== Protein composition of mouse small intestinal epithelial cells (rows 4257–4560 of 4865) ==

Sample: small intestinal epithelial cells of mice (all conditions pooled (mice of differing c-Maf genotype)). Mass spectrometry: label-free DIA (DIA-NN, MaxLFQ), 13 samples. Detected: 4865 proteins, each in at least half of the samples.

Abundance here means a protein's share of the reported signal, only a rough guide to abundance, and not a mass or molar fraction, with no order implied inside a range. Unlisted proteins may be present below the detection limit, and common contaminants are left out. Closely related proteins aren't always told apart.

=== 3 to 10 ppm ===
ATP-binding cassette sub-family C member 10 (Abcc10); Palmitoyl-protein thioesterase ABHD10, mitochondrial (Abhd10); Acyl-coenzyme A thioesterase 2, mitochondrial (Acot2); Double-stranded RNA-specific adenosine deaminase (Adar); Activity-dependent neuroprotector homeobox protein (Adnp); Arf-GAP with GTPase, ANK repeat and PH domain-containing protein 1 (Agap1); Agrin (Agrn); Anaphase-promoting complex subunit 4 (Anapc4); Anaphase-promoting complex subunit 7 (Anapc7); Protein angel homolog 2 (Angel2); Ankyrin repeat domain-containing protein 13A (Ankrd13a); Anthrax toxin receptor 2 (Antxr2); Amyloid beta precursor like protein 2 (Aplp2); Apolipoprotein C-I (Apoc1); Apolipoprotein L 7a (Apol7a); DCC-interacting protein 13-alpha (Appl1); DCC-interacting protein 13-beta (Appl2); Brefeldin A-inhibited guanine nucleotide-exchange protein 1 (Arfgef1); ADP-ribosylation factor-related protein 1 (Arfrp1); Rho GTPase-activating protein 21 (Arhgap21); Rho GDP-dissociation inhibitor 2 (Arhgdib); Rho guanine nucleotide exchange factor 10-like protein (Arhgef10l); Rho guanine nucleotide exchange factor (GEF) 11 (Arhgef11); Rho guanine nucleotide exchange factor 2 (Arhgef2); E3 ubiquitin-protein ligase ARIH2 (Arih2); ADP-ribosylation factor-like protein 6-interacting protein 6 (Arl6ip6).
Activating signal cointegrator 1 complex subunit 3 (Ascc3); Autophagy protein 5 (Atg5); Probable phospholipid-transporting ATPase IIB (Atp9b); Attractin (Atrn); Beta-1,3-galactosyltransferase 5 (B3galt5); Beta-1,4-galactosyltransferase 4 (B4galt4); B-cell CLL/lymphoma 7 protein family member A (Bcl7a); Biorientation of chromosomes in cell division protein 1-like 1 (Bod1l); BolA-like protein 1 (Bola1); Bisphosphoglycerate mutase (Bpgm); Bromodomain-containing protein 7 (Brd7); Transcription factor IIIB 90 kDa subunit (Brf1); Bone marrow stromal antigen 2 (Bst2); B-TFIID TATA-box-binding protein-associated factor 1 (Btaf1); Complement C4-B (C4b); Calpain-2 catalytic subunit (Capn2); Cobalamin binding intrinsic factor (Cblif); Coiled-coil and C2 domain-containing protein 1A (Cc2d1a); Coiled-coil domain-containing protein 137 (Ccdc137); Coiled-coil domain-containing protein 43 (Ccdc43); Vacuolar fusion protein CCZ1 homolog (Ccz1); CD177 antigen (Cd177); Cell division cycle protein 23 homolog (Cdc23); Cyclin-dependent kinase 13 (Cdk13); Cystic fibrosis transmembrane conductance regulator (Cftr); Charged multivesicular body protein 2b (Chmp2b).
COX assembly mitochondrial protein homolog (Cmc1); Protein CMSS1 (Cmss1); Cap-specific mRNA (nucleoside-2'-O-)-methyltransferase 1 (Cmtr1); CCR4-NOT transcription complex subunit 11 (Cnot11); CCR4-NOT transcription complex subunit 3 (Cnot3); Cytochrome c oxidase assembly factor 5 (Coa5); Cordon-bleu protein-like 1 (Cobll1); Conserved oligomeric Golgi complex subunit 1 (Cog1); Conserved oligomeric Golgi complex subunit 3 (Cog3); Conserved oligomeric Golgi complex subunit 7 (Cog7); Atypical kinase COQ8A, mitochondrial (Coq8a); RNA polymerase II subunit A C-terminal domain phosphatase (Ctdp1); CTP synthase 2 (Ctps2); Cytoplasmic tRNA 2-thiolation protein 2 (Ctu2); Spliceosome-associated protein CWC15 homolog (Cwc15); D-amino-acid oxidase (Dao); Lariat debranching enzyme (Dbr1); DDB1- and CUL4-associated factor 5 (Dcaf5); Triacylglycerol hydrolase DDHD2 (Ddhd2); Probable ATP-dependent RNA helicase DDX28 (Ddx28); Probable ATP-dependent RNA helicase DDX49 (Ddx49); Diacylglycerol kinase alpha (Dgka); ATP-dependent RNA helicase DHX29 (Dhx29); Disco-interacting protein 2 homolog B (Dip2b); Dynein axonemal assembly factor 10 (Dnaaf10); DnaJ homolog subfamily C member 17 (Dnajc17).
5-hydroxymethyl-dUMP N-hydrolase (Dnph1); ER degradation-enhancing alpha-mannosidase-like protein 2 (Edem2); Engulfment and cell motility protein 1 (Elmo1); Elongator complex protein 1 (Elp1); Ectonucleoside triphosphate diphosphohydrolase 8 (Entpd8); Histone acetyltransferase p300 (Ep300/Crebbp); Serine/threonine-protein kinase/endoribonuclease IRE2 (Ern2); Transcription factor ETV6 (Etv6); Exocyst complex component 8 (Exoc8); Protein phosphatase EYA3 (Eya3); Histone-lysine N-methyltransferase EZH2 (Ezh2); Protein FAM50A (Fam50a); Protein FAM76A (Fam76a); Tumor necrosis factor receptor superfamily member 6 (Fas); Fibulin-5 (Fbln5); F-box only protein 28 (Fbxo28); FK506-binding protein 15 (Fkbp15); Formin-binding protein 1-like (Fnbp1l); Fibronectin type III domain-containing protein 3B (Fndc3b); Protein farnesyltransferase/geranylgeranyltransferase type-1 subunit alpha (Fnta); FYVE and coiled-coil domain-containing protein 1 (Fyco1); Gamma-aminobutyric acid receptor-associated protein-like 2 (Gabarapl2); Glutamate--cysteine ligase regulatory subunit (Gclm); Glutathione hydrolase 6 (Ggt6); GH3 domain-containing protein (Ghdc); mRNA export factor GLE1 (Gle1).
Predicted gene 609 (Gm609); Dihydroxyacetone phosphate acyltransferase (Gnpat); Golgin subfamily A member 1 (Golga1); Glycerol-3-phosphate acyltransferase 1, mitochondrial (Gpam); Protein GPR107 (Gpr107); Golgi pH regulator (Gpr89); GRIP1-associated protein 1 (Gripap1); G protein-coupled receptor kinase 6 (Grk6); General transcription factor 3C polypeptide 5 (Gtf3c5); HBS1-like protein (Hbs1l); Haloacid dehalogenase-like hydrolase domain-containing protein 2 (Hdhd2); HEAT repeat-containing protein 5A (Heatr5a); Probable E3 ubiquitin-protein ligase HERC4 (Herc4); Protein HEXIM1 (Hexim1); Protein Hook homolog 2 (Hook2); 3 beta-hydroxysteroid dehydrogenase/Delta 5-->4-isomerase type 3 (Hsd3b3); Huntingtin (Htt); Immunoglobulin heavy variable 4-1 (Ighv4-1); Immunoglobulin kappa chain variable 8-27 (Igkv8-27); Inner centromere protein (Incenp); Integrator complex subunit 11 (Ints11); Integrator complex subunit 4 (Ints4); Integrin alpha-E (Itgae); Bifunctional arginine demethylase and lysyl-hydroxylase JMJD6 (Jmjd6); Inward rectifier potassium channel 13 (Kcnj13); BTB/POZ domain-containing adapter for CUL3-mediated RhoA degradation protein 3 (Kctd10).
Keratinocyte differentiation factor 1 (Kdf1); Lysine-specific demethylase 3B (Kdm3b); Kinesin-like protein KIF21A (Kif21a); Chromosome-associated kinesin KIF4 (Kif4); Krueppel-like factor 3 (Klf3); Kelch domain-containing protein 4 (Klhdc4); La ribonucleoprotein domain family, member 1B (Larp1b); E3 ubiquitin-protein ligase LNX (Lnx1); Lysophospholipid acyltransferase LPCAT4 (Lpcat4); DISP complex protein LRCH3 (Lrch3); Volume-regulated anion channel subunit LRRC8D (Lrrc8d); Leucine-rich repeat and WD repeat-containing protein 1 (LRWD1); Lymphocyte antigen 6 complex, locus M (Ly6m); Mitogen-activated protein kinase 8 (Mapk8/Mapk9); Methyl-CpG-binding domain protein 3 (Mbd3); Muscleblind-like protein 1 (Mbnl1); Ribosome assembly protein METTL17, mitochondrial (Mettl17); Mitotic deacetylase-associated SANT domain protein (Mideas); Ubiquitin carboxyl-terminal hydrolase MINDY-1 (Mindy1); Mixed lineage kinase domain-like protein (Mlkl); Melanophilin (Mlph); Carbohydrate-responsive element-binding protein (Mlxipl); Protein MON2 homolog (Mon2); U3 small nucleolar ribonucleoprotein protein MPP10 (Mphosph10); MAGUK p55 subfamily member 7 (Mpp7); Bifunctional methylenetetrahydrofolate dehydrogenase/cyclohydrolase, mitochondrial (Mthfd2).
5-formyltetrahydrofolate cyclo-ligase (Mthfsl); Mucin-4 (Muc4); N-alpha-acetyltransferase 30 (Naa30); N-acylethanolamine-hydrolyzing acid amidase (Naaa); N-acetylglutamate synthase, mitochondrial (Nags); N-acylneuraminate-9-phosphatase (Nanp); Nuclear cap-binding protein subunit 3 (Ncbp3); Negative elongation factor E (Nelfe); Ephexin-1 (Ngef); NF-kappa-B-activating protein (Nkap); NF-kappa-B inhibitor-interacting Ras-like protein 2 (Nkiras2); Nitric oxide-associated protein 1 (Noa1); Nucleolar protein 10 (Nol10); Nucleolar protein 8 (Nol8); Ribosome biogenesis protein NOP53 (Nop53); Histone-lysine N-methyltransferase NSD2 (Nsd2); Histone-lysine N-methyltransferase NSD3 (Nsd3); N-terminal Xaa-Pro-Lys N-methyltransferase 1 (Ntmt1); Cytosolic Fe-S cluster assembly factor NUBP1 (Nubp1); Oxysterol-binding protein-related protein 3 (Osbpl3); Pantothenate kinase 3 (Pank3); Partitioning defective 3 homolog (Pard3); Poly(A)-specific ribonuclease PARN (Parn); PAX3- and PAX7-binding protein 1 (Paxbp1); High affinity cGMP-specific 3',5'-cyclic phosphodiesterase 9A (Pde9a); PDZ and LIM domain protein 2 (Pdlim2).
Peflin (Pef1); Protein pelota homolog (Pelo); Peroxisomal membrane protein 11A (Pex11a); GPI-N-acetylgalactosamine transferase PGAP4 (Pgap4); PHD finger protein 10 (Phf10); PHD finger protein 14 (Phf14); PHD finger protein 3 (Phf3); Phosphatidylinositol 3-kinase catalytic subunit type 3 (Pik3c3); Phosphatidylinositol 3-kinase regulatory subunit alpha (Pik3r1); Phosphoinositide 3-kinase regulatory subunit 4 (Pik3r4); Pleckstrin homology domain-containing family F member 2 (Plekhf2); Multifunctional procollagen lysine hydroxylase and glycosyltransferase LH3 (Plod3); Plexin-A1 (Plxna1); Arginine/serine-rich protein PNISR (Pnisr); Protein O-glucosyltransferase 1 (Poglut1); Ribonuclease P protein subunit p29 (Pop4); Ppfia1 protein (Ppfia1); Protein phosphatase methylesterase 1 (Ppme1); E3 ubiquitin-protein ligase PPP1R11 (Ppp1r11); Apoptosis-stimulating of p53 protein 1 (Ppp1r13b); Nuclear inhibitor of protein phosphatase 1 (Ppp1r8); Serine/threonine-protein phosphatase 2A 65 kDa regulatory subunit A beta isoform (Ppp2r1b); DNA primase large subunit (Prim2); cAMP-dependent protein kinase catalytic subunit beta (Prkacb); 26S proteasome non-ATPase regulatory subunit 10 (Psmd10); Proteasome assembly chaperone 2 (Psmg2).
Phosphoserine phosphatase (Psph); Proline-serine-threonine phosphatase-interacting protein 2 (Pstpip2); Tyrosine-protein phosphatase non-receptor type 3 (Ptpn3); Receptor-type tyrosine-protein phosphatase gamma (Ptprg); Uncharacterized protein KIAA1143 homolog (Q8K039); Transcriptional regulator QRICH1 (Qrich1); DNA repair protein RAD50 (Rad50); Ral GTPase-activating protein subunit alpha-2 (Ralgapa2); E3 ubiquitin-protein ligase RBBP6 (Rbbp6); Probable RNA-binding protein 19 (Rbm19); Replication factor C subunit 1 (Rfc1); MHC class II regulatory factor RFX1 (Rfx1); Regulator of MON1-CCZ1 complex (Rmc1); Ribonuclease 4 (Rnase4); Ribonuclease T2-A (Rnaset2a/Rnaset2b); E3 ubiquitin-protein ligase RING2 (Rnf2); Ribonuclease P protein subunit p38 (Rpp38); Ribosomal protein S6 kinase alpha-4 (Rps6ka4); RNA 3'-terminal phosphate cyclase (RtcA); RWD domain-containing protein 1 (Rwdd1); Sec24-related gene family, member B (S. cerevisiae) (Sec24b); Small EDRK-rich factor 2 (Serf2); Alpha-1-antitrypsin 1-4 (Serpina1d); Heparan N-sulfatase (Sgsh); SH3KBP1-binding protein 1 (Shkbp1); Neutral amino acid transporter A (Slc1a4).
Mitochondrial coenzyme A transporter SLC25A42 (Slc25a42); Mitochondrial outer membrane protein SLC25A46 (Slc25a46); Zinc transporter ZIP5 (Slc39a5); Choline transporter-like protein 3 (Slc44a3); Sodium/hydrogen exchanger 2 (Slc9a2); Ribosome biogenesis protein SLX9 homolog (Slx9); Mothers against decapentaplegic homolog 1 (Smad1); SPARC-related modular calcium-binding protein 2 (Smoc2); Smad nuclear-interacting protein 1 (Snip1); Beta-2-syntrophin (Sntb2); Transcription factor Sp1 (Sp1); SPATS2-like protein (Spats2l); Cytospin-A (Specc1l); Sequestosome-1 (Sqstm1); Serum response factor-binding protein 1 (Srfbp1); STAM-binding protein (Stambp); STING ER exit protein (Steep1); Serine/threonine-protein kinase 11-interacting protein (Stk11ip); Small ubiquitin-related modifier 2 (Sumo2); Histone-lysine N-methyltransferase SUV39H1 (Suv39h1); Tyrosine-protein kinase SYK (Syk); Transcription elongation factor, mitochondrial (Tefm); tRNA (guanine(6)-N(2))-methyltransferase THUMP3 (Thumpd3); Transmembrane emp24 domain-containing protein 1 (Tmed1); E3 ubiquitin-protein ligase TM129 (Tmem129); TATA element modulatory factor (Tmf1).
Tensin-3 (Tns3); Target of EGR1 protein 1 (Toe1); Target of Myb1 membrane trafficking protein (Tom1); Tropomyosin beta chain (Tpm2); Tumor protein p63-regulated gene 1-like protein (Tprg1l); Targeting protein for Xklp2 (Tpx2); Trafficking protein particle complex subunit 12 (Trappc12); Tripartite motif-containing protein 16 (Trim16); Activating signal cointegrator 1 (Trip4); Telomerase RNA component interacting RNase (Trir); tRNA (guanine(26)-N(2))-dimethyltransferase (Trmt1); tRNA (adenine(58)-N(1))-methyltransferase non-catalytic subunit TRM6 (Trmt6); Mitochondrial tRNA-specific 2-thiouridylase 1 (Trmu); Protein tweety homolog 2 (Ttyh2); Tubulin gamma-1 chain (Tubg1/Tubg2); Peroxisomal leader peptide-processing protease (Tysnd1); Ubiquitin-associated protein 2 (Ubap2); Ubiquitin-associated protein 2-like (Ubap2l); E3 ubiquitin-protein ligase UBR5 (Ubr5); Uridine-cytidine kinase 1 (Uck1); Uridine-cytidine kinase 2 (Uck2); Uracil phosphoribosyltransferase homolog (Uprt); Ubiquitin carboxyl-terminal hydrolase 36 (Usp36); Spermatogenesis-defective protein 39 homolog (Vipas39); Vacuolar protein sorting-associated protein 11 homolog (Vps11); Vacuolar protein sorting-associated protein 18 homolog (Vps18).
Vacuolar protein sorting-associated protein 33B (Vps33b); Vesicle transport through interaction with t-SNAREs homolog 1A (Vti1a); WD repeat-containing protein 13 (Wdr13); WD repeat-containing protein 20 (Wdr20); WD repeat-containing protein 44 (Wdr44); Protein Wiz (Wiz); ATPase WRNIP1 (Wrnip1); Xyloside xylosyltransferase 1 (Xxylt1); 3'-5' RNA helicase YTHDC2 (Ythdc2); Z-DNA-binding protein 1 (Zbp1); Zinc finger and BTB domain-containing protein 7A (Zbtb7a); Zinc finger C3HC-type protein 1 (Zc3hc1); Zinc finger FYVE domain-containing protein 1 (Zfyve1); Protrudin (Zfyve27); Zinc finger protein 219 (Znf219); E3 ubiquitin-protein ligase ZNF598 (Znf598); Cytoplasmic 60S subunit biogenesis factor ZNF622 (Znf622); NFX1-type zinc finger-containing protein 1 (Znfx1).